Danio rerio itga5 – Integrin alpha-5 precursor [Q5I2A9]

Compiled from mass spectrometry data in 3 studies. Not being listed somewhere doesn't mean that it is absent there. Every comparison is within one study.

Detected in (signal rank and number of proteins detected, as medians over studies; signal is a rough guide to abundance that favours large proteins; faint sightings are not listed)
• ventricle [rank 1100 of 5000 (1 study)]
• atrium [rank 1100 of 5300 (1 study)]
• PAC2 cells [rank 2700 of 6400 (1 study)]
• larval trunk [rank 4000 of 5700 (1 study)]